# Arabidopsis thaliana BZR1 (Protein BRASSINAZOLE-RESISTANT 1) [Q8S307]

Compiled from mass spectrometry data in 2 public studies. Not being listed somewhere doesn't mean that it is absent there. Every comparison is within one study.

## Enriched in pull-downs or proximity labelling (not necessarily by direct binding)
streptavidin pull-downs from Arabidopsis thaliana seedlings expressing RGA-TurboID vs streptavidin pull-downs from Arabidopsis thaliana seedlings expressing GFP-TurboID; RGA-TurboID pull-down vs GFP-TurboID control: quantified only in RGA-TurboID (n=3)

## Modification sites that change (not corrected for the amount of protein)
S173 phosphorylation (Q8S307): Arabidopsis thaliana suspension cell cultures; phosphate vs phosphate-starved: 3.7x higher (n=4)
S173 phosphorylation (Q8S307): Arabidopsis thaliana suspension cell cultures; phosphite vs phosphate-starved: 4.7x higher (n=3)
S182 phosphorylation (Q8S307): Arabidopsis thaliana suspension cell cultures; phosphate vs phosphate-starved: 3.1x higher (n=4)
S182 phosphorylation (Q8S307): Arabidopsis thaliana suspension cell cultures; phosphite vs phosphate-starved: 3.7x higher (n=3)